## CNAG_04625 (Cerevisin) in Cryptococcus neoformans

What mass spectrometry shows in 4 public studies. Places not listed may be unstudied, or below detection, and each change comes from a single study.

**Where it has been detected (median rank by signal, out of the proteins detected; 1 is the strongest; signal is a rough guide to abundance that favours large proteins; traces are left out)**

cultured cells	rank 960 of 2700 (3 studies, 310 to 1000)

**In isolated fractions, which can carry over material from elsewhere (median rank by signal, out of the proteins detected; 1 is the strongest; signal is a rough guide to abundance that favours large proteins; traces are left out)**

cultured cells, cytoplasm	rank 11 of 820 (1 study)

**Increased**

DMEM at 37°C and 5% CO2 vs YPD at 30°C, wild type [Cryptococcus neoformans KN99 cells]: 12-fold (n=4)